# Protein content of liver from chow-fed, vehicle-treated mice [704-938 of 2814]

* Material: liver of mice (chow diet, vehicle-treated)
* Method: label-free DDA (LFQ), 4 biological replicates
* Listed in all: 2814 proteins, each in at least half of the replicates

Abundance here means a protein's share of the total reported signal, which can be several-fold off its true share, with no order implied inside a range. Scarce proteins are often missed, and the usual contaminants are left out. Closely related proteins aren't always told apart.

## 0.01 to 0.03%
Symbol	Name
Abcc2	ATP-binding cassette sub-family C member 2
Abcg2	Broad substrate specificity ATP-binding cassette transporter ABCG2
Acad11	Acyl-CoA dehydrogenase family member 11
Acad8	Isobutyryl-CoA dehydrogenase, mitochondrial
Acbd5	Acyl-CoA-binding domain-containing protein 5
Acot13	Acyl-coenzyme A thioesterase 13
Acox2	Peroxisomal acyl-coenzyme A oxidase 2
Acsm5	Acyl-coenzyme A synthetase ACSM5, mitochondrial
Acss2	Acetyl-coenzyme A synthetase, cytoplasmic
Actr2	Actin-related protein 2
Acy3	N-acyl-aromatic-L-amino acid amidohydrolase (carboxylate-forming)
Amacr	Alpha-methylacyl-CoA racemase
Anp32a	Acidic leucine-rich nuclear phosphoprotein 32 family member A
Apeh	Acylamino-acid-releasing enzyme
Apob	Apolipoprotein B-100
Aqp1	Aquaporin-1
Arf4	ADP-ribosylation factor 4
Arf6	ADP-ribosylation factor 6
Arpc2	Actin-related protein 2/3 complex subunit 2
Arpc3	Actin-related protein 2/3 complex subunit 3
Asgr2	Asialoglycoprotein receptor 2
Atad3a	ATPase family AAA domain-containing protein 3A
Atox1	Copper transport protein ATOX1
Atp11c	Phospholipid-transporting ATPase 11C
Atp1b1	Sodium/potassium-transporting ATPase subunit beta-1
B2m	Beta-2-microglobulin
Bpnt1	3'(2'),5'-bisphosphate nucleotidase 1
Bsg	Basigin
Capza2	F-actin-capping protein subunit alpha-2
Cbr4	3-oxoacyl-[acyl-carrier-protein] reductase
Cct4	T-complex protein 1 subunit delta
Cct6a	T-complex protein 1 subunit zeta
Cct7	T-complex protein 1 subunit eta
Cct8	T-complex protein 1 subunit theta
Cenpv	Centromere protein V
Cers2	Ceramide synthase 2
Ces1c	Carboxylesterase 1C
Cfl2	Cofilin-2
Cisd3	CDGSH iron-sulfur domain-containing protein 3, mitochondrial
Clic1	Chloride intracellular channel protein 1
Cndp2	Cytosolic non-specific dipeptidase
Cnpy2	Protein canopy homolog 2
Copa	Coatomer subunit alpha
Copb1	Coatomer subunit beta
Copb2	Coatomer subunit beta'
Coro1b	Coronin-1B
Cox7c	Cytochrome c oxidase subunit 7C, mitochondrial
Creg1	Protein CREG1
Cyp2c70	Cytochrome P450 2C70
Cyp8b1	7-alpha-hydroxycholest-4-en-3-one 12-alpha-hydroxylase
Dad1	Dolichyl-diphosphooligosaccharide--protein glycosyltransferase subunit DAD1
Dars1	Aspartate--tRNA ligase, cytoplasmic
Dcxr	L-xylulose reductase
Decr2	Peroxisomal 2,4-dienoyl-CoA reductase [(3E)-enoyl-CoA-producing]
Dhfr	Dihydrofolate reductase
Dnaja1	DnaJ homolog subfamily A member 1
Dnpep	Aspartyl aminopeptidase
Dpp4	Dipeptidyl peptidase 4
Dsp	Desmoplakin
Dync1h1	Cytoplasmic dynein 1 heavy chain 1
Ebp	3-beta-hydroxysteroid-Delta(8),Delta(7)-isomerase
Echdc3	Enoyl-CoA hydratase domain-containing protein 3, mitochondrial
Ehd3	EH domain-containing protein 3
Eif1/Eif1b	Eukaryotic translation initiation factor 1
Eif2s1	Eukaryotic translation initiation factor 2 subunit 1
Eif2s3x	Eukaryotic translation initiation factor 2 subunit 3, X-linked
Eif3c	Eukaryotic translation initiation factor 3 subunit C
Eif3d	Eukaryotic translation initiation factor 3 subunit D
Eif3m	Eukaryotic translation initiation factor 3 subunit M
Eif4a2	Eukaryotic initiation factor 4A-II
Eml2	Echinoderm microtubule-associated protein-like 2
Entpd5	Ectonucleoside triphosphate diphosphohydrolase 5
Eprs1	Bifunctional glutamate/proline--tRNA ligase
Erp44	Endoplasmic reticulum resident protein 44
Fabp2	Fatty acid-binding protein, intestinal
Fahd1	Oxaloacetate tautomerase FAHD1, mitochondrial
Farsb	Phenylalanine--tRNA ligase beta subunit
Fech	Ferrochelatase, mitochondrial
Fkbp1a	Peptidyl-prolyl cis-trans isomerase FKBP1A
Flna	Filamin-A
Galm	Galactose mutarotase
Gamt	Guanidinoacetate N-methyltransferase
Gc	Vitamin D-binding protein
Gclm	Glutamate--cysteine ligase regulatory subunit
Gcsh	Glycine cleavage system H protein, mitochondrial
Gk	Glycerol kinase
Glod4	Glyoxalase domain-containing protein 4
Glrx5	Glutaredoxin-related protein 5, mitochondrial
Gnpnat1	Glucosamine 6-phosphate N-acetyltransferase
Gpd2	Glycerol-3-phosphate dehydrogenase, mitochondrial
Gpt2	Alanine aminotransferase 2
Grpel1	GrpE protein homolog 1, mitochondrial
Gsta4	Glutathione S-transferase A4
Gstm3	Glutathione S-transferase Mu 3
Gstm7	Glutathione S-transferase Mu 7
Gvin1	Interferon-induced very large GTPase 1
Hars1	Histidine--tRNA ligase, cytoplasmic
Hdhd2	Haloacid dehalogenase-like hydrolase domain-containing protein 2
Hdhd3	Haloacid dehalogenase-like hydrolase domain-containing protein 3
Hnrnpa0	Heterogeneous nuclear ribonucleoprotein A0
Hnrnpd	Heterogeneous nuclear ribonucleoprotein D0
Hnrnph1	Heterogeneous nuclear ribonucleoprotein H
Hnrnpm	Heterogeneous nuclear ribonucleoprotein M
Hsd17b2	Estradiol 17-beta-dehydrogenase 2
Hsd17b8	(3R)-3-hydroxyacyl-CoA dehydrogenase
Hsd3b3/Hsd3b6	3 beta-hydroxysteroid dehydrogenase/Delta 5-->4-isomerase type 3
Hspa4	Heat shock 70 kDa protein 4
Hspb1	Heat shock protein beta-1
Iah1	Isoamyl acetate-hydrolyzing esterase 1 homolog
Idh3g	Isocitrate dehydrogenase [NAD] subunit gamma 1, mitochondrial
Iigp1	Interferon-inducible GTPase 1
Isoc1	Isochorismatase domain-containing protein 1
Isoc2a	Isochorismatase domain-containing protein 2A
Iyd	Iodotyrosine deiodinase 1
Kng1	Kininogen-1
Kyat1	Kynurenine--oxoglutarate transaminase 1
Lamp2	Lysosome-associated membrane glycoprotein 2
Lcp1	Plastin-2
Lman2	Vesicular integral-membrane protein VIP36
Lmna	Prelamin-A/C
Lrp1	Prolow-density lipoprotein receptor-related protein 1
Lrpprc	Leucine-rich PPR motif-containing protein, mitochondrial
Lta4h	Leukotriene A-4 hydrolase
Manf	Mesencephalic astrocyte-derived neurotrophic factor
Mars1	Methionine--tRNA ligase, cytoplasmic
Mccc2	Methylcrotonoyl-CoA carboxylase beta chain, mitochondrial
Mcfd2	Multiple coagulation factor deficiency protein 2 homolog
Mettl26	Methyltransferase-like 26
Mix23	Protein MIX23
Mlycd	Malonyl-CoA decarboxylase, mitochondrial
Mogs	Mannosyl-oligosaccharide glucosidase
Mrps35	Small ribosomal subunit protein mS35
Mtarc1	Mitochondrial amidoxime-reducing component 1
Mup3	Major urinary protein 3
Mvp	Major vault protein
Myl6	Myosin light polypeptide 6
Naca	Nascent polypeptide-associated complex subunit alpha
Nadk2	NAD kinase 2, mitochondrial
Ndufa10	NADH dehydrogenase [ubiquinone] 1 alpha subcomplex subunit 10, mitochondrial
Ndufa12	NADH dehydrogenase [ubiquinone] 1 alpha subcomplex subunit 12
Ndufa3	NADH dehydrogenase [ubiquinone] 1 alpha subcomplex subunit 3
Ndufa5	NADH dehydrogenase [ubiquinone] 1 alpha subcomplex subunit 5
Ndufa6	NADH dehydrogenase [ubiquinone] 1 alpha subcomplex subunit 6
Ndufa7	NADH dehydrogenase [ubiquinone] 1 alpha subcomplex subunit 7
Ndufa9	NADH dehydrogenase [ubiquinone] 1 alpha subcomplex subunit 9, mitochondrial
Ndufb3	NADH dehydrogenase [ubiquinone] 1 beta subcomplex subunit 3
Ndufb5	NADH dehydrogenase [ubiquinone] 1 beta subcomplex subunit 5, mitochondrial
Ndufb6	NADH dehydrogenase [ubiquinone] 1 beta subcomplex subunit 6
Ndufc2	NADH dehydrogenase [ubiquinone] 1 subunit C2
Ndufs5	NADH dehydrogenase [ubiquinone] iron-sulfur protein 5
Ndufv1	NADH dehydrogenase [ubiquinone] flavoprotein 1, mitochondrial
Nherf1	Na(+)/H(+) exchange regulatory cofactor NHE-RF1
Nipsnap3b	Protein NipSnap homolog 3B
Nit1	Deaminated glutathione amidase
Nsdhl	Sterol-4-alpha-carboxylate 3-dehydrogenase, decarboxylating
Ogdh	2-oxoglutarate dehydrogenase complex component E1
Oplah	5-oxoprolinase
P01864	Ig gamma-2A chain C region secreted form
Pa2g4	Proliferation-associated protein 2G4
Pabpc1	Polyadenylate-binding protein 1
Papss2	Bifunctional 3'-phosphoadenosine 5'-phosphosulfate synthase 2
Pbld2	Phenazine biosynthesis-like domain-containing protein 2
Pcyox1	Prenylcysteine oxidase 1
Pdia5	Protein disulfide-isomerase A5
Pdzk1	Na(+)/H(+) exchange regulatory cofactor NHE-RF3
Pex11a	Peroxisomal membrane protein 11A
Pgd	6-phosphogluconate dehydrogenase, decarboxylating
Phyh	Phytanoyl-CoA dioxygenase, peroxisomal
Plbd1	Phospholipase B-like 1
Plec	Plectin
Plekhg5	Pleckstrin homology domain-containing family G member 5
Pm20d1	N-fatty-acyl-amino acid synthase/hydrolase PM20D1
Pon3	Serum paraoxonase/lactonase 3
Ppp2cb	Serine/threonine-protein phosphatase 2A catalytic subunit beta isoform
Prkcsh	Glucosidase 2 subunit beta
Prodh	Proline dehydrogenase 1, mitochondrial
Psap	Prosaposin
Psma1	Proteasome subunit alpha type-1
Psma2	Proteasome subunit alpha type-2
Psma4	Proteasome subunit alpha type-4
Psmb2	Proteasome subunit beta type-2
Psmb6	Proteasome subunit beta type-6
Psmc1	26S proteasome regulatory subunit 4
Psmc3	26S proteasome regulatory subunit 6A
Psmc5	26S proteasome regulatory subunit 8
Psmd11	26S proteasome non-ATPase regulatory subunit 11
Psmd13	26S proteasome non-ATPase regulatory subunit 13
Pter	N-acetyltaurine hydrolase
Pura	Transcriptional activator protein Pur-alpha
Rab14	Ras-related protein Rab-14
Rab7a	Ras-related protein Rab-7a
Ran	GTP-binding nuclear protein Ran
Rnh1	Ribonuclease inhibitor
Rpl18a	Large ribosomal subunit protein eL20
Rpl36a	Large ribosomal subunit protein eL42
Rpl9	Large ribosomal subunit protein uL6
Scpep1	Retinoid-inducible serine carboxypeptidase
Scrn2	Secernin-2
Sdhc	Succinate dehydrogenase cytochrome b560 subunit, mitochondrial
Sec22b	Vesicle-trafficking protein SEC22b
Sec31a	Protein transport protein Sec31A
Sec61a1/Sec61a2	Protein transport protein Sec61 subunit alpha isoform 1
Sec61b	Protein transport protein Sec61 subunit beta
Sec63	Translocation protein SEC63 homolog
Serping1	Plasma protease C1 inhibitor
Set	Protein SET
Sfpq	Splicing factor, proline- and glutamine-rich
Shpk	Sedoheptulokinase
Slc25a11	Mitochondrial 2-oxoglutarate/malate carrier protein
Slc25a22	Mitochondrial glutamate carrier 1
Slc2a2	Solute carrier family 2, facilitated glucose transporter member 2
Slc38a3	Sodium-coupled neutral amino acid transporter 3
Slco1b2	Solute carrier organic anion transporter family member 1B2
Sptan1	Spectrin alpha chain, non-erythrocytic 1
Srsf7	Serine/arginine-rich splicing factor 7
St13	Hsc70-interacting protein
Stip1	Stress-induced-phosphoprotein 1
Stt3a	Dolichyl-diphosphooligosaccharide--protein glycosyltransferase subunit STT3A
Tars1	Threonine--tRNA ligase 1, cytoplasmic
Tcp1	T-complex protein 1 subunit alpha
Tdo2	Tryptophan 2,3-dioxygenase
Tecr	Very-long-chain enoyl-CoA reductase
Timm8a1	Mitochondrial import inner membrane translocase subunit Tim8 A
Tpmt	Thiopurine S-methyltransferase
Trnt1	CCA tRNA nucleotidyltransferase 1, mitochondrial
Tubb2a/Tubb2b	Tubulin beta-2A chain
Txnl1	Thioredoxin-like protein 1
Ufm1	Ubiquitin-fold modifier 1
Ugt1a9/Ugt1a7	UDP-glucuronosyltransferase 1A9
Ugt3a1	UDP-glucuronosyltransferase 3A1
Vars1	Valine--tRNA ligase
Xylb	Xylulose kinase
Ybx1	Y-box-binding protein 1
Ywhab	14-3-3 protein beta/alpha
Ywhaq	14-3-3 protein theta